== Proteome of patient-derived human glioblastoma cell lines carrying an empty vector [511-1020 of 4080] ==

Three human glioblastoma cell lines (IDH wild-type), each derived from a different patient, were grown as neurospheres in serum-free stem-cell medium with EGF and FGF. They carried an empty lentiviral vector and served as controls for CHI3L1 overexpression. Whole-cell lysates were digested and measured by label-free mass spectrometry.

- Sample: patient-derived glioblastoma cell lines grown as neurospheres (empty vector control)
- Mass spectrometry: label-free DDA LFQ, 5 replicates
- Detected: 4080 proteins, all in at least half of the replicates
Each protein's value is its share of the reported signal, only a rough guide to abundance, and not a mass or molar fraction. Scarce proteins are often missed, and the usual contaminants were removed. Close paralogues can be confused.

- RPL26  0.038%
- ERC1  0.038%
- NAP1L4  0.038%
- PAK2  0.038%
- THY1  0.038%
- PSMD11  0.037%
- HADH  0.037%
- NUTF2  0.037%
- DDX1  0.037%
- SOX2  0.037%
- MYO9B  0.037%
- SF3B3  0.037%
- PGLS  0.037%
- GATD3  0.037%
- ZYX  0.037%
- TMSB10  0.037%
- RPA1  0.037%
- AIFM1  0.036%
- RPS28  0.036%
- PSMB3  0.036%
- ETFB  0.036%
- PHPT1  0.036%
- CNN3  0.036%
- LRRC40  0.036%
- ATP1B3  0.036%
- S100A16  0.035%
- BTF3  0.035%
- ZC3H13  0.035%
- ACADM  0.035%
- OTUB1  0.035%
- SRSF10  0.035%
- PSMD4  0.035%
- PLIN3  0.035%
- CRMP1  0.035%
- PSMA7  0.035%
- ECH1  0.035%
- KARS1  0.035%
- UQCRC1  0.035%
- BOLA2  0.035%
- SOD1  0.034%
- CALM3/CALM2/CALM1  0.034%
- GLYR1  0.034%
- SF3B2  0.034%
- PFKM  0.034%
- PFN2  0.034%
- SOD2  0.034%
- DDOST  0.034%
- PRKDC  0.034%
- CAPZA1  0.034%
- TXNDC17  0.034%
- EIF3A  0.034%
- SMC4  0.034%
- PLEC  0.034%
- SCP2  0.034%
- AKR7A2  0.033%
- S100B  0.033%, detected in 4 of 5
- FAU  0.033%
- TFG  0.033%
- SLC1A3  0.033%, detected in 4 of 5
- CTSC  0.033%, detected in 4 of 5
- PSMC3  0.033%
- HSP90AB2P  0.033%
- DNAJC8  0.033%
- SNRPD2  0.033%
- COX7A2  0.033%
- PRPF6  0.033%
- TPR  0.033%
- DEK  0.033%
- GOT1  0.033%
- NARS1  0.033%
- TXNDC5  0.032%
- RAD23B  0.032%
- SRSF9  0.032%
- ACTR3  0.032%
- ETFA  0.032%
- EIF4H  0.032%
- PSMD10  0.032%
- NPEPPS  0.032%
- FHL1  0.032%
- TUBB6  0.032%, detected in 4 of 5
- WAPL  0.032%
- FIS1  0.032%
- SRP72  0.032%
- ATP5MF  0.032%
- TFAM  0.032%
- ARPC4  0.032%
- MAP4  0.032%
- GPX4  0.032%
- FKBP3  0.032%
- RPL28  0.032%
- SLC25A11  0.032%
- FAM3C  0.032%
- ALDH6A1  0.032%
- RPL34  0.032%
- AKR1A1  0.032%
- FUBP1  0.031%
- PSMA4  0.031%
- COX5A  0.031%
- RAB10  0.031%
- ENOPH1  0.031%
- DDX5  0.031%
- OGDH  0.031%
- HTRA1  0.031%
- RPA3  0.031%
- NASP  0.031%
- HNRNPF  0.031%
- HIBADH  0.031%
- RAD23A  0.031%
- WARS1  0.031%
- TUBA1C  0.031%
- GPX1  0.031%
- SKP1  0.031%
- ENO2  0.031%
- EPRS1  0.031%
- PSMD2  0.03%
- TRRAP  0.03%
- CORO1C  0.03%
- PSMD7  0.03%
- TALDO1  0.03%
- PAFAH1B2  0.03%
- PSMC5  0.03%
- AP2B1  0.03%
- DSTN  0.03%
- LMAN2  0.03%
- ATP13A1  0.03%
- ACP1  0.03%
- CPSF6  0.03%
- CAPZA2  0.03%
- LAP3  0.03%
- HMGN3  0.03%
- MTCH2  0.03%
- ANXA7  0.03%
- CHCHD2/CHCHD2P9  0.03%
- QARS1  0.03%
- PRKCA  0.03%
- DDX23  0.03%
- CTSD  0.03%
- OPA1  0.03%
- TBCB  0.03%
- CLTA  0.029%
- ARF4  0.029%
- CTSB  0.029%
- MRTO4  0.029%
- ALDH9A1  0.029%
- ATP5F1EP2/ATP5F1E  0.029%
- FREM2  0.029%
- ACIN1  0.029%
- DDX6  0.029%
- MT-CO2  0.029%
- RPL18A  0.029%
- KTN1  0.029%
- BYSL  0.029%, detected in 4 of 5
- SNRPA1  0.029%
- CPNE1  0.029%
- UTRN  0.028%
- FMC1/LUC7L2  0.028%
- SMARCC2  0.028%
- ACTL6A  0.028%
- TNPO1  0.028%
- KPNB1  0.028%
- ABHD10  0.028%
- RAB2A  0.028%
- PIK3R4  0.028%
- VAPB  0.028%
- PKN2  0.028%
- ERP44  0.028%
- ACAT1  0.028%
- PPP2CA  0.028%
- SAE1  0.028%
- TPP1  0.028%
- NDUFB10  0.028%
- SH3BGRL  0.028%
- PSMB5  0.028%
- CYC1  0.028%
- NUDT5  0.028%
- FARSB  0.028%
- RAP1A  0.028%
- DDB1  0.028%
- GSTM3  0.028%
- SGTA  0.027%
- MYDGF  0.027%
- SNU13  0.027%
- SF3B1  0.027%
- PPA1  0.027%
- RCN2  0.027%
- SRRM1  0.027%
- RPS17  0.027%
- GSN  0.027%
- DBN1  0.027%
- RNH1  0.027%
- POLDIP3  0.027%
- UBA2  0.027%
- NCOA5  0.027%
- SERPINB6  0.027%, detected in 4 of 5
- LARS1  0.027%
- API5  0.027%
- ACTR2  0.027%
- HIP1  0.026%
- SLIRP  0.026%
- AK4  0.026%
- PCMT1  0.026%
- FTH1  0.026%
- IDH3A  0.026%
- GPD2  0.026%
- SUCLG2  0.026%
- PGRMC1  0.026%, detected in 4 of 5
- TARDBP  0.026%
- SUMO2  0.026%, detected in 4 of 5
- MAP1B  0.026%
- PDHA1  0.026%
- PCYOX1  0.026%
- GRHPR  0.026%
- NUDT21  0.026%
- PRMT1  0.026%
- UBE2M  0.026%
- QKI  0.026%
- NNT  0.026%
- CARHSP1  0.026%
- SARNP  0.026%
- RPL35A  0.026%
- TLN1  0.026%
- ECI1  0.026%
- CSNK2A1/CSNK2A3  0.026%
- RPA2  0.025%
- CHCHD3  0.025%
- SFXN1  0.025%
- GNPDA1  0.025%
- SEC24C  0.025%
- CSPG4  0.025%
- VAT1  0.025%
- EFTUD2  0.025%
- HSD17B12  0.025%
- SEC13  0.025%
- DCTN2  0.025%
- EIF2S3/EIF2S3B  0.025%
- SF3A3  0.025%
- HMGN4  0.025%
- DTYMK  0.025%
- HLA-C  0.025%
- SUCLA2  0.025%
- PSMA3  0.025%
- TPD52L2  0.025%
- RPL13A  0.025%
- CRKL  0.025%
- EIF4B  0.025%
- CRIP2  0.025%
- SNRNP200  0.024%
- ARPC1A  0.024%
- ILVBL  0.024%
- SSR4  0.024%
- GSS  0.024%
- RPS21  0.024%
- CNP  0.024%
- POR  0.024%
- PPP3CA  0.024%
- GSTO1  0.024%
- UQCRB  0.024%
- TTN  0.024%
- LRRC10B  0.024%, detected in 4 of 5
- RO60  0.024%
- UBE2V2  0.024%
- EIF3I  0.024%
- APP  0.024%
- GTF2I  0.024%
- DNAJB11  0.024%
- PSAP  0.024%
- SF3A1  0.024%
- G3BP1  0.024%
- ARPC5  0.024%
- USP5  0.024%
- CHD4  0.024%
- CDKN2C  0.024%
- EZR  0.023%
- SLC3A2  0.023%
- CISD1  0.023%
- AIMP2  0.023%
- SPTBN1  0.023%
- PDAP1  0.023%
- EPHX1  0.023%
- SERBP1  0.023%
- HDAC1  0.023%
- CTPS1  0.023%
- GSTK1  0.023%
- NDUFA4  0.023%
- TMEM43  0.023%
- PSMC1  0.023%
- GART  0.023%
- CSNK2B  0.023%
- MAPK1  0.023%
- SCAF1  0.023%
- GNG5  0.023%
- SLC25A4  0.023%
- TIMM44  0.023%
- GLOD4  0.023%
- SNRNP70  0.023%
- LMAN1  0.023%
- CAPRIN1  0.023%
- CBX5  0.023%
- IDH3B  0.023%
- DPYSL5  0.023%
- BUB3  0.023%
- THUMPD1  0.023%
- UBE2L3  0.023%
- PFKL  0.023%
- DDX39A  0.023%
- PSMC4  0.023%
- AGK  0.023%
- AP2A1  0.023%
- IARS2  0.023%
- POLA1  0.023%, detected in 3 of 5
- PODXL  0.023%
- PSMD1  0.023%
- SEC61A1  0.023%
- ACOT13  0.023%
- RPL37A  0.023%
- GSR  0.023%
- SF1  0.022%
- SBDS  0.022%
- TTLL12  0.022%
- PSMB4  0.022%
- ACOT1  0.022%
- PPL  0.022%, detected in 3 of 5
- ABHD14B  0.022%
- DIABLO  0.022%
- FBL  0.022%
- HACD3  0.022%
- ITPA  0.022%
- CMPK1  0.022%
- MT-ATP8  0.022%
- CNDP2  0.022%
- MLEC  0.022%
- UIMC1  0.022%, detected in 4 of 5
- NDRG1  0.022%
- EIF1AX  0.022%
- POFUT1  0.022%
- LYPLAL1  0.022%
- IMPDH2  0.022%
- ENAH  0.022%
- TRAP1  0.022%
- RBM14  0.022%
- NDUFA8  0.022%
- RTN1  0.022%
- PFKP  0.022%
- RTRAF  0.022%
- GNAS  0.022%
- CTBP1  0.022%
- NUDC  0.022%
- SCCPDH  0.022%
- DYNLL2  0.022%
- CAPN2  0.021%
- PTPRZ1  0.021%
- COPZ1  0.021%
- SART3  0.021%
- CAPNS1  0.021%
- SSRP1  0.021%
- ARL3  0.021%
- PFDN2  0.021%
- PDCD6  0.021%
- GLUL  0.021%
- SNRPF  0.021%
- NAMPT  0.021%
- SDHB  0.021%
- RBM39  0.021%
- MYL12A/MYL12B/MYL9  0.021%
- TMX3  0.021%
- HPRT1  0.021%
- MAT2B  0.021%
- UBL4A  0.021%
- PSMB7  0.021%
- RALA  0.021%
- PML  0.021%
- EIF3B  0.021%
- GSTM2  0.021%
- ZNF207  0.021%
- SURF4  0.021%
- NIPSNAP1  0.021%
- CENPF  0.021%, detected in 4 of 5
- EIF2S1  0.02%
- CPSF7  0.02%
- COX6A1  0.02%
- PC  0.02%
- SRSF6  0.02%
- LETM1  0.02%
- KPNA4  0.02%
- SMU1  0.02%
- TMEM205  0.02%
- TAF15  0.02%
- COTL1  0.02%
- NCAM1  0.02%
- APRT  0.02%
- SF3A2  0.02%
- BSG  0.02%
- SLC25A12  0.02%
- OLA1  0.02%
- FUBP3  0.02%
- EDF1  0.02%
- WBP11  0.02%
- EIF3F  0.02%
- COMMD8  0.02%
- MANF  0.02%, detected in 4 of 5
- ARPC1B  0.02%
- PHF5A  0.02%
- RBBP9  0.02%
- CALD1  0.02%
- BLVRA  0.02%
- ITGA2  0.02%
- SND1  0.02%
- PSMD3  0.02%
- PSMC6  0.02%
- DDX3X  0.02%
- SSR1  0.02%
- PLRG1  0.02%
- TSPO  0.02%
- ATP6V1B2  0.02%
- SAFB  0.02%
- PDCD5  0.02%
- RCC1  0.02%
- PSPC1  0.02%
- BTF3L4  0.02%
- PLXNB2  0.02%
- FAM98B  0.02%
- BLVRB  0.02%
- VCL  0.02%
- TMED9  0.02%
- RBBP7  0.02%
- LASP1  0.02%
- CD59  0.019%, detected in 4 of 5
- COPE  0.019%
- QDPR  0.019%
- SUGT1  0.019%
- HLA-A  0.019%
- BAZ1B  0.019%
- TIMM13  0.019%
- HNRNPH2  0.019%
- COPA  0.019%
- SEC23A  0.019%
- CBL  0.019%
- PDS5B  0.019%
- DKC1  0.019%
- CCDC47  0.019%
- ZMPSTE24  0.019%
- NDUFA13  0.019%
- TXNRD1  0.019%
- LSM7  0.019%
- FARSA  0.019%
- DYNC1LI2  0.019%
- ALDH3A2  0.019%
- NAPA  0.019%
- PAFAH1B1  0.019%
- GMPS  0.019%
- ADSS2  0.019%
- MACF1  0.019%
- RMDN3  0.019%, detected in 4 of 5
- FAM162A  0.019%
- PPP1CA  0.019%
- ARPC3  0.019%
- VDAC3  0.019%
- COX5B  0.019%
- ETHE1  0.019%
- COPB2  0.019%
- PDXK  0.019%
- PRDX4  0.019%
- PDHX  0.019%
- SCARB2  0.019%
- ATIC  0.019%
- RBX1  0.019%
- VAPA  0.019%
- RECQL  0.019%
- RAB14  0.019%
- SRRT  0.019%
- PSMB8  0.019%
- CZIB  0.018%
- GPM6A  0.018%, detected in 3 of 5
- DDX46  0.018%
- UROD  0.018%
- SNRNP40  0.018%
- NDUFS2  0.018%
- PPME1  0.018%
- VPS29  0.018%
- PURB  0.018%
- TTC38  0.018%, detected in 3 of 5
- PSMB2  0.018%
- TXNDC12  0.018%
- SLC25A1  0.018%
- GRPEL1  0.018%
- PTN  0.018%
- CSRP1  0.018%
- PUF60  0.018%
- DYNLT1  0.018%
- COPS2  0.018%
- SNRPB2  0.018%
- OXCT1  0.018%
- HSPH1  0.018%
- TXNL1  0.018%
- CYFIP1  0.018%
- CKAP4  0.018%
- TWF2  0.018%
- AP1B1  0.018%
- UFM1  0.018%
- FSTL1  0.018%, detected in 3 of 5
- NEU1  0.018%, detected in 3 of 5
- ACLY  0.018%
- ATP5MK  0.018%, detected in 4 of 5
- ARL8B  0.018%
- S100A13  0.018%, detected in 4 of 5
- CWC22  0.018%
- SYPL1  0.017%
- PPT1  0.017%
- ARPC5L  0.017%
- GGCT  0.017%